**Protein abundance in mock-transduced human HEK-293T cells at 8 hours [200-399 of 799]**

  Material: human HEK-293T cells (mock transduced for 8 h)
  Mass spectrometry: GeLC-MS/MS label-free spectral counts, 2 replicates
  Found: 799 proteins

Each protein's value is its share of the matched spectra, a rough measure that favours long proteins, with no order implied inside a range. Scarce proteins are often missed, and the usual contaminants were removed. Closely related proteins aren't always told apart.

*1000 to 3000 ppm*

| Gene name | Protein name |
| --- | --- |
| ACAT1 | Acetyl-CoA acetyltransferase, mitochondrial |
| ALDOC | Fructose-bisphosphate aldolase C |
| ALYREF | THO complex subunit 4 |
| CAPRIN1 | Caprin-1 |
| CLIC1 | Chloride intracellular channel protein 1 |
| CSDE1 | Cold shock domain-containing protein E1 |
| CSE1L | Exportin-2 |
| EIF3C | Eukaryotic translation initiation factor 3 subunit C |
| EMD | Emerin |
| ETFB | Electron transfer flavoprotein subunit beta |
| FASN | Fatty acid synthase |
| FEN1 | Flap endonuclease 1 |
| FLNB | Filamin-B |
| GLO1 | Lactoylglutathione lyase |
| H3C15 | Histone H3.2 |
| HTATSF1 | 17S U2 SnRNP complex component HTATSF1 |
| KIF5B | Kinesin-1 heavy chain |
| KPNB1 | Importin subunit beta-1 |
| LRRC59 | Leucine-rich repeat-containing protein 59 |
| MSN | Moesin |
| MTHFD1 | C-1-tetrahydrofolate synthase, cytoplasmic |
| PABPN1 | Polyadenylate-binding protein 2 |
| PCBP2 | Poly(rC)-binding protein 2 |
| PDHA1 | Pyruvate dehydrogenase E1 component subunit alpha, somatic form, mitochondrial |
| PFN1 | Profilin-1 |
| PHB2 | Prohibitin-2 |
| PSMC3 | 26S proteasome regulatory subunit 6A |
| PSME3 | Proteasome activator complex subunit 3 |
| RARS1 | Arginine--tRNA ligase, cytoplasmic |
| RBBP4 | Histone-binding protein RBBP4 |
| RHOA | Transforming protein RhoA |
| RPL18 | Large ribosomal subunit protein eL18 |
| RPL23 | Large ribosomal subunit protein uL14 |
| RPL7 | Large ribosomal subunit protein uL30 |
| RPS3 | Small ribosomal subunit protein uS3 |
| RPS7 | Small ribosomal subunit protein eS7 |
| RUVBL1 | RuvB-like 1 |
| SF3A1 | Splicing factor 3A subunit 1 |
| SF3A3 | Splicing factor 3A subunit 3 |
| SLC1A5 | Neutral amino acid transporter B(0) |
| SSB | Lupus La protein |
| SSBP1 | Single-stranded DNA-binding protein, mitochondrial |
| TAGLN2 | Transgelin-2 |
| UQCRC1 | Cytochrome b-c1 complex subunit 1, mitochondrial |
| WARS1 | Tryptophan--tRNA ligase, cytoplasmic |

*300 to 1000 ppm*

| Symbol | Description |
| --- | --- |
| AARS1 | Alanine--tRNA ligase, cytoplasmic |
| ACAT2 | Acetyl-CoA acetyltransferase, cytosolic |
| ACLY | ATP-citrate synthase |
| ACTR3 | Actin-related protein 3 |
| ADRM1 | Proteasomal ubiquitin receptor ADRM1 |
| ADSS2 | Adenylosuccinate synthetase isozyme 2 |
| AIMP1 | Aminoacyl tRNA synthase complex-interacting multifunctional protein 1 |
| AIP | AH receptor-interacting protein |
| ANP32A | Acidic leucine-rich nuclear phosphoprotein 32 family member A |
| APEX1 | DNA repair nuclease/redox regulator APEX1 |
| ATP5PO | ATP synthase peripheral stalk subunit OSCP, mitochondrial |
| ATXN2L | Ataxin-2-like protein |
| BCAP31 | B-cell receptor-associated protein 31 |
| BCLAF1 | Bcl-2-associated transcription factor 1 |
| BSG | Basigin |
| CALR | Calreticulin |
| CBR1 | Carbonyl reductase [NADPH] 1 |
| CDC42 | Cell division control protein 42 homolog |
| CHORDC1 | Cysteine and histidine-rich domain-containing protein 1 |
| CKAP4 | Cytoskeleton-associated protein 4 |
| CLTC | Clathrin heavy chain 1 |
| COPZ1 | Coatomer subunit zeta-1 |
| COX4I1 | Cytochrome c oxidase subunit 4 isoform 1, mitochondrial |
| CTTN | Src substrate cortactin |
| CYCS | Cytochrome c |
| DAZAP1 | DAZ-associated protein 1 |
| DBN1 | Drebrin |
| DBNL | Drebrin-like protein |
| DDX21 | Nucleolar RNA helicase 2 |
| DDX3X | ATP-dependent RNA helicase DDX3X |
| DHX15 | ATP-dependent RNA helicase DHX15 |
| DHX9 | ATP-dependent RNA helicase A |
| DLD | Dihydrolipoyl dehydrogenase, mitochondrial |
| DNAJA1 | DnaJ homolog subfamily A member 1 |
| DNAJB1 | DnaJ homolog subfamily B member 1 |
| DNAJC8 | DnaJ homolog subfamily C member 8 |
| DUT | Deoxyuridine 5'-triphosphate nucleotidohydrolase, mitochondrial |
| EIF2S1 | Eukaryotic translation initiation factor 2 subunit 1 |
| EIF3B | Eukaryotic translation initiation factor 3 subunit B |
| EIF3G | Eukaryotic translation initiation factor 3 subunit G |
| EIF4B | Eukaryotic translation initiation factor 4B |
| EIF4H | Eukaryotic translation initiation factor 4H |
| ELAVL1 | ELAV-like protein 1 |
| EPRS1 | Bifunctional glutamate/proline--tRNA ligase |
| ERH | Enhancer of rudimentary homolog |
| FARSA | Phenylalanine--tRNA ligase alpha subunit |
| FH | Fumarate hydratase, mitochondrial |
| G3BP2 | Ras GTPase-activating protein-binding protein 2 |
| GDI2 | Rab GDP dissociation inhibitor beta |
| GLUL | Glutamine synthetase |
| GOT1 | Aspartate aminotransferase, cytoplasmic |
| GPI | Glucose-6-phosphate isomerase |
| GSTP1 | Glutathione S-transferase P |
| H1-3 | Histone H1.3 |
| H2AZ1 | Histone H2A.Z |
| HARS1 | Histidine--tRNA ligase, cytoplasmic |
| HDLBP | Vigilin |
| HMGB2 | High mobility group protein B2 |
| HMGB3 | High mobility group protein B3 |
| HNRNPF | Heterogeneous nuclear ribonucleoprotein F |
| HPRT1 | Hypoxanthine-guanine phosphoribosyltransferase |
| HSPA4L | Heat shock 70 kDa protein 4L |
| HSPH1 | Heat shock protein 105 kDa |
| IRS4 | Insulin receptor substrate 4 |
| KCTD12 | BTB/POZ domain-containing protein KCTD12 |
| LARP1 | La-related protein 1 |
| LUC7L3 | Luc7-like protein 3 |
| MAPK1 | Mitogen-activated protein kinase 1 |
| MATR3 | Matrin-3 |
| MCM2 | DNA replication licensing factor MCM2 |
| MCM3 | DNA replication licensing factor MCM3 |
| MCM4 | DNA replication licensing factor MCM4 |
| MDH1 | Malate dehydrogenase, cytoplasmic |
| MPST | 3-mercaptopyruvate sulfurtransferase |
| MYL6 | Myosin light polypeptide 6 |
| NASP | Nuclear autoantigenic sperm protein |
| NPM3 | Nucleoplasmin-3 |
| NUMA1 | Nuclear mitotic apparatus protein 1 |
| NUP35 | Nucleoporin NUP35 |
| PARK7 | Parkinson disease protein 7 |
| PCMT1 | Protein-L-isoaspartate(D-aspartate) O-methyltransferase |
| PDLIM1 | PDZ and LIM domain protein 1 |
| PEBP1 | Phosphatidylethanolamine-binding protein 1 |
| PFAS | Phosphoribosylformylglycinamidine synthase |
| PGD | 6-phosphogluconate dehydrogenase, decarboxylating |
| PLEC | Plectin |
| POLDIP3 | Polymerase delta-interacting protein 3 |
| PRDX4 | Peroxiredoxin-4 |
| PRKDC | DNA-dependent protein kinase catalytic subunit |
| PRMT5 | Protein arginine N-methyltransferase 5 |
| PSMA5 | Proteasome subunit alpha type-5 |
| PSMA6 | Proteasome subunit alpha type-6 |
| PSMC2 | 26S proteasome regulatory subunit 7 |
| PSMD6 | 26S proteasome non-ATPase regulatory subunit 6 |
| PTGES3 | Prostaglandin E synthase 3 |
| RANGAP1 | Ran GTPase-activating protein 1 |
| RBM14 | RNA-binding protein 14 |
| RBM4 | RNA-binding protein 4 |
| RDX | Radixin |
| RNH1 | Ribonuclease inhibitor |
| RPL13A | Large ribosomal subunit protein uL13 |
| RPL23A | Large ribosomal subunit protein uL23 |
| RPL27A | Large ribosomal subunit protein uL15 |
| RPL28 | Large ribosomal subunit protein eL28 |
| RPL29 | Large ribosomal subunit protein eL29 |
| RPL32 | Large ribosomal subunit protein eL32 |
| RPL35 | Large ribosomal subunit protein uL29 |
| RPL36 | Large ribosomal subunit protein eL36 |
| RPL9 | Large ribosomal subunit protein uL6 |
| RPLP0 | Large ribosomal subunit protein uL10 |
| RPS16 | Small ribosomal subunit protein uS9 |
| RPS18 | Small ribosomal subunit protein uS13 |
| RPS2 | Small ribosomal subunit protein uS5 |
| RPS25 | Small ribosomal subunit protein eS25 |
| RPS26 | Small ribosomal subunit protein eS26 |
| RPS27 | Small ribosomal subunit protein eS27 |
| RRP1 | Ribosomal RNA processing protein 1 homolog A |
| RSL1D1 | Ribosomal L1 domain-containing protein 1 |
| SCAMP3 | Secretory carrier-associated membrane protein 3 |
| SEC13 | Protein SEC13 homolog |
| SEPTIN11 | Septin-11 |
| SERBP1 | Plasminogen activator inhibitor 1 RNA-binding protein |
| SET | Protein SET |
| SF3B1 | Splicing factor 3B subunit 1 |
| SGTA | Small glutamine-rich tetratricopeptide repeat-containing protein alpha |
| SLC25A5 | ADP/ATP translocase 2 |
| SMC3 | Structural maintenance of chromosomes protein 3 |
| SND1 | Staphylococcal nuclease domain-containing protein 1 |
| SNRNP70 | U1 small nuclear ribonucleoprotein 70 kDa |
| SNRPA | U1 small nuclear ribonucleoprotein A |
| SNRPA1 | U2 small nuclear ribonucleoprotein A' |
| SNRPD3 | Small nuclear ribonucleoprotein Sm D3 |
| SNU13 | NHP2-like protein 1 |
| SNW1 | SNW domain-containing protein 1 |
| SPTAN1 | Spectrin alpha chain, non-erythrocytic 1 |
| SRPRB | Signal recognition particle receptor subunit beta |
| SRSF5 | Serine/arginine-rich splicing factor 5 |
| SRSF7 | Serine/arginine-rich splicing factor 7 |
| SRSF9 | Serine/arginine-rich splicing factor 9 |
| STOML2 | Stomatin-like protein 2, mitochondrial |
| STRAP | Serine-threonine kinase receptor-associated protein |
| SUGT1 | Protein SGT1 homolog |
| TARDBP | TAR DNA-binding protein 43 |
| TBCA | Tubulin-specific chaperone A |
| TBCB | Tubulin-folding cofactor B |
| TIMM44 | Mitochondrial import inner membrane translocase subunit TIM44 |
| TOMM34 | Mitochondrial import receptor subunit TOM34 |
| TTN | Titin |
| TXNDC5 | Thioredoxin domain-containing protein 5 |
| U2AF2 | Splicing factor U2AF 65 kDa subunit |
| UBE2M | NEDD8-conjugating enzyme Ubc12 |
| UCHL1 | Ubiquitin carboxyl-terminal hydrolase isozyme L1 |
| YARS1 | Tyrosine--tRNA ligase, cytoplasmic |
| YWHAH | 14-3-3 protein eta |
| ZC3HAV1 | Zinc finger CCCH-type antiviral protein 1 |